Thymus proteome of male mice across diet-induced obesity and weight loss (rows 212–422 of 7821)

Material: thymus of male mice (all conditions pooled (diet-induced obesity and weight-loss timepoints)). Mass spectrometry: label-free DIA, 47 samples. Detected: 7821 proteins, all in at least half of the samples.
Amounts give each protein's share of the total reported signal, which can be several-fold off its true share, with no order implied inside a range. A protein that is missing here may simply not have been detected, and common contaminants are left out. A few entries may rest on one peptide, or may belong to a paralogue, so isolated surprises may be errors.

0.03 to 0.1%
Gene	Description
Acadvl	Very long-chain specific acyl-CoA dehydrogenase, mitochondrial
Acat1	Acetyl-CoA acetyltransferase, mitochondrial
Acly	ATP-citrate synthase
Actn2	Alpha-actinin-2
Actn4	Alpha-actinin-4
Actr3	Actin-related protein 3
Ada	Adenosine deaminase
Ahcy	Adenosylhomocysteinase
Ak1	Adenylate kinase isoenzyme 1
Akr1b1	Aldo-keto reductase family 1 member B1
Alyref	THO complex subunit 4
Anp32e	Acidic leucine-rich nuclear phosphoprotein 32 family member E
Arpc1b	Actin-related protein 2/3 complex subunit 1B
Arpc2	Actin-related protein 2/3 complex subunit 2
Arpc5	Actin-related protein 2/3 complex subunit 5
Atic	Bifunctional purine biosynthesis protein ATIC
Atp1a1	Sodium/potassium-transporting ATPase subunit alpha-1
Atp1a2	Sodium/potassium-transporting ATPase subunit alpha-2
Atp5f1c	ATP synthase F(1) complex subunit gamma, mitochondrial
Atp5f1d	ATP synthase F(1) complex subunit delta, mitochondrial
Atp5me	ATP synthase F(0) complex subunit e, mitochondrial
Atp5mf	ATP synthase F(0) complex subunit f, mitochondrial
Atp5mg	ATP synthase F(0) complex subunit g, mitochondrial
Atp5mk	ATP synthase F(0) complex subunit k, mitochondrial
Atp5pb	ATP synthase peripheral stalk subunit b, mitochondrial
Atp5po	ATP synthase peripheral stalk subunit OSCP, mitochondrial
Atxn2l	Ataxin-2-like protein
Banf1	Barrier-to-autointegration factor
Calr	Calreticulin
Canx	Calnexin
Cap1	Adenylyl cyclase-associated protein 1
Capza2	F-actin-capping protein subunit alpha-2
Capzb	F-actin-capping protein subunit beta
Cbx3	Chromobox protein homolog 3
Cct3	T-complex protein 1 subunit gamma
Cct4	T-complex protein 1 subunit delta
Cct6a	T-complex protein 1 subunit zeta
Cd8b	T-cell surface glycoprotein CD8 beta chain
Cdc42	Cell division control protein 42 homolog
Col1a1	Collagen alpha-1(I) chain
Col6a1	Collagen alpha-1(VI) chain
Cotl1	Coactosin-like protein
Cox5a	Cytochrome c oxidase subunit 5A, mitochondrial
Csrp1	Cysteine and glycine-rich protein 1
Dars1	Aspartate--tRNA ligase, cytoplasmic
Dbi	Acyl-CoA-binding protein
Dcn	Decorin
Ddb1	DNA damage-binding protein 1
Ddost	Dolichyl-diphosphooligosaccharide--protein glycosyltransferase 48 kDa subunit
Ddx3x	ATP-dependent RNA helicase DDX3X
Decr1	2,4-dienoyl-CoA reductase [(3E)-enoyl-CoA-producing], mitochondrial
Dhx9	ATP-dependent RNA helicase A
Dpysl2	Dihydropyrimidinase-related protein 2
Dstn	Destrin
Eef1d	Elongation factor 1-delta
Eef1g	Elongation factor 1-gamma
Eftud2	116 kDa U5 small nuclear ribonucleoprotein component
Eno3	Beta-enolase
Esd	S-formylglutathione hydrolase
Etfa	Electron transfer flavoprotein subunit alpha, mitochondrial
Fabp3	Fatty acid-binding protein, heart
Fau	Ubiquitin-like FUBI-ribosomal protein eS30 fusion protein
Fbl	rRNA 2'-O-methyltransferase fibrillarin
Fgb	Fibrinogen beta chain
Fkbp1a	Peptidyl-prolyl cis-trans isomerase FKBP1A
Fkbp5	Peptidyl-prolyl cis-trans isomerase FKBP5
Flna	Filamin-A
Ftl1	Ferritin light chain 1
Fubp1	Far upstream element-binding protein 1
Gdi2	Rab GDP dissociation inhibitor beta
Gmnn	Geminin
Got2	Aspartate aminotransferase, mitochondrial
Gpx1	Glutathione peroxidase 1
Gsn	Gelsolin
Gstm7	Glutathione S-transferase Mu 7
H1-0	Histone H1.0
H2-Aa	H-2 class II histocompatibility antigen, A-B alpha chain
H2-K1	H-2 class I histocompatibility antigen, K-B alpha chain
H2ac21	Histone H2A type 2-B
H2bc26/H2bu2	Histone H2B type 3-B
Hadh	Hydroxyacyl-coenzyme A dehydrogenase, mitochondrial
Has1	Hyaluronan synthase 1
Hint1	Adenosine 5'-monophosphoramidase HINT1
Hnrnpa0	Heterogeneous nuclear ribonucleoprotein A0
Hnrnpc	Heterogeneous nuclear ribonucleoproteins C1/C2
Hnrnpdl	Heterogeneous nuclear ribonucleoprotein D-like
Hnrnpf	Heterogeneous nuclear ribonucleoprotein F
Hnrnpul2	Heterogeneous nuclear ribonucleoprotein U-like protein 2
Hp1bp3	Heterochromatin protein 1-binding protein 3
Hprt1	Hypoxanthine-guanine phosphoribosyltransferase
Hpx	Hemopexin
Hspa4	Heat shock 70 kDa protein 4
Idh2	Isocitrate dehydrogenase [NADP], mitochondrial
Idh3a	Isocitrate dehydrogenase [NAD] subunit alpha, mitochondrial
Ighm	Immunoglobulin heavy constant mu
Iqgap1	Ras GTPase-activating-like protein IQGAP1
Khsrp	Far upstream element-binding protein 2
Kpnb1	Importin subunit beta-1
Lbr	Delta(14)-sterol reductase LBR
Ldhb	L-lactate dehydrogenase B chain
Lgals1	Galectin-1
Lmna	Prelamin-A/C
Lta4h	Leukotriene A-4 hydrolase
Lum	Lumican
Marcks	Myristoylated alanine-rich C-kinase substrate
Mdm1	Nuclear protein MDM1
Myl12b	Myosin regulatory light chain 12B
Myl9	Myosin regulatory light polypeptide 9
Naca	Nascent polypeptide-associated complex subunit alpha, muscle-specific form
Ndufa4	Cytochrome c oxidase subunit NDUFA4
Ndufs1	NADH-ubiquinone oxidoreductase 75 kDa subunit, mitochondrial
Nme1	Nucleoside diphosphate kinase A
Ogdh	2-oxoglutarate dehydrogenase complex component E1
P01878	Ig alpha chain C region
P4hb	Protein disulfide-isomerase
Pa2g4	Proliferation-associated protein 2G4
Park7	Parkinson disease protein 7 homolog
Pdha1	Pyruvate dehydrogenase E1 component subunit alpha, somatic form, mitochondrial
Pdhb	Pyruvate dehydrogenase E1 component subunit beta, mitochondrial
Pdia6	Protein disulfide-isomerase A6
Pgam1	Phosphoglycerate mutase 1
Pgd	6-phosphogluconate dehydrogenase, decarboxylating
Phb2	Prohibitin-2
Plpp6	Polyisoprenoid diphosphate/phosphate phosphohydrolase PLPP6
Ppib	Peptidyl-prolyl cis-trans isomerase B
Ppp2r1a	Serine/threonine-protein phosphatase 2A 65 kDa regulatory subunit A alpha isoform
Prdx3	Thioredoxin-dependent peroxide reductase, mitochondrial
Prg2	Bone marrow proteoglycan
Psma1	Proteasome subunit alpha type-1
Psma2	Proteasome subunit alpha type-2
Psma3	Proteasome subunit alpha type-3
Psma4	Proteasome subunit alpha type-4
Psma5	Proteasome subunit alpha type-5
Psma6	Proteasome subunit alpha type-6
Psma7	Proteasome subunit alpha type-7
Psmb2	Proteasome subunit beta type-2
Psmb8	Proteasome subunit beta type-8
Ptpn6	Tyrosine-protein phosphatase non-receptor type 6
Ptprc	Receptor-type tyrosine-protein phosphatase C
Pygm	Glycogen phosphorylase, muscle form
Rab1a	Ras-related protein Rab-1A
Rab5a	Ras-related protein Rab-5A
Rac2	Ras-related C3 botulinum toxin substrate 2
Rac3	Ras-related C3 botulinum toxin substrate 3
Ranbp1	Ran-specific GTPase-activating protein
Rbbp4	Histone-binding protein RBBP4
Rbbp7	Histone-binding protein RBBP7
Rbm3	RNA-binding protein 3
Rbmx	RNA-binding motif protein, X chromosome
Rcc2	Protein RCC2
Rhoa	Transforming protein RhoA
Rpl10a	Large ribosomal subunit protein uL1
Rpl11	Large ribosomal subunit protein uL5
Rpl13a	Large ribosomal subunit protein uL13
Rpl17	Large ribosomal subunit protein uL22
Rpl18a	Large ribosomal subunit protein eL20
Rpl19	Large ribosomal subunit protein eL19
Rpl21	Large ribosomal subunit protein eL21
Rpl23	Large ribosomal subunit protein uL14
Rpl23a	Large ribosomal subunit protein uL23
Rpl28	Large ribosomal subunit protein eL28
Rpl3	Large ribosomal subunit protein uL3
Rpl32	Large ribosomal subunit protein eL32
Rpl38	Large ribosomal subunit protein eL38
Rpl5	Large ribosomal subunit protein uL18
Rpl8	Large ribosomal subunit protein uL2
Rpl9	Large ribosomal subunit protein uL6
Rplp0	Large ribosomal subunit protein uL10
Rplp1	Large ribosomal subunit protein P1
Rps10	Small ribosomal subunit protein eS10
Rps11	Small ribosomal subunit protein uS17
Rps12	Small ribosomal subunit protein eS12
Rps20	Small ribosomal subunit protein uS10
Rps3a	Small ribosomal subunit protein eS1
Rps5	Small ribosomal subunit protein uS7
S100a10	Protein S100-A10
S100a11	Protein S100-A11
Sarnp	SAP domain-containing ribonucleoprotein
Sdha	Succinate dehydrogenase [ubiquinone] flavoprotein subunit, mitochondrial
Sdhb	Succinate dehydrogenase [ubiquinone] iron-sulfur subunit, mitochondrial
Septin7	Septin-7
Serbp1	SERPINE1 mRNA-binding protein 1
Serpinb6	Serpin B6
Set	Protein SET
Sfpq	Splicing factor, proline- and glutamine-rich
Snrpb	Small nuclear ribonucleoprotein-associated protein B
Srsf2	Serine/arginine-rich splicing factor 2
Srsf4	Serine/arginine-rich splicing factor 4
Ssb	Lupus La protein homolog
St13	Hsc70-interacting protein
Stip1	Stress-induced-phosphoprotein 1
Sub1	Activated RNA polymerase II transcriptional coactivator p15
Sucla2	Succinate--CoA ligase [ADP-forming] subunit beta, mitochondrial
Syncrip	Heterogeneous nuclear ribonucleoprotein Q
Tagln2	Transgelin-2
Taldo1	Transaldolase
Tcp1	T-complex protein 1 subunit alpha
Tln1	Talin-1
Top2a	DNA topoisomerase 2-alpha
Top2b	DNA topoisomerase 2-beta
Tpm1	Tropomyosin alpha-1 chain
Trim28	Transcription intermediary factor 1-beta
Ttr	Transthyretin
Tufm	Elongation factor Tu, mitochondrial
U2af2	Splicing factor U2AF 65 kDa subunit
Uba1	Ubiquitin-like modifier-activating enzyme 1
Ube2i	SUMO-conjugating enzyme UBC9
Ube2n	Ubiquitin-conjugating enzyme E2 N
Usp5	Ubiquitin carboxyl-terminal hydrolase 5
Vav1	Proto-oncogene vav
Vdac2	Non-selective voltage-gated ion channel VDAC2